Title: Small molecules in beef burger patty (Bos taurus) by positive-mode LC-MS/MS

Beef used as a hamburger ingredient was extracted with methanol and water and analysed by reverse-phase liquid chromatography with tandem mass spectrometry in positive ion mode. Compounds were named by matching fragment spectra to reference libraries, which recovers only a subset of the metabolites present.

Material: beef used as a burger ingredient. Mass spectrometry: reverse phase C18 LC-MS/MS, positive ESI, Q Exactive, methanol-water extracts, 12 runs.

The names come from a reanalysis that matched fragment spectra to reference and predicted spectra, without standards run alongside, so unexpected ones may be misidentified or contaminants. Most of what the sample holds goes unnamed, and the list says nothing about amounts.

Anserine: seen in 12 of 12 runs; Carnosine: seen in 12 of 12 runs; Glycocholic acid: seen in 12 of 12 runs; N-Acetylhistidine: seen in 12 of 12 runs; Lumichrome: seen in 11 of 12 runs; Benzoylcarnitine: seen in 7 of 12 runs; Asp-Phe: seen in 6 of 12 runs; Kynurenine: seen in 6 of 12 runs; Methionine: seen in 6 of 12 runs; Pantothenic acid: seen in 6 of 12 runs.
Phenylacetylcarnitine: seen in 6 of 12 runs; Tyrosine: seen in 6 of 12 runs; Cholic acid: seen in 4 of 12 runs; Glutamine: seen in 4 of 12 runs; Glycerophosphocholine: seen in 2 of 12 runs; Histidine: seen in 2 of 12 runs; Val-Tyr: seen in 2 of 12 runs.

Anserine, carnosine and N-acetylhistidine are histidine-containing compounds characteristic of skeletal muscle, where they act as pH buffers and antioxidants. The acylcarnitines and the bile acids glycocholic and cholic acid are also plausible in meat, the latter probably reflecting residual blood or bile.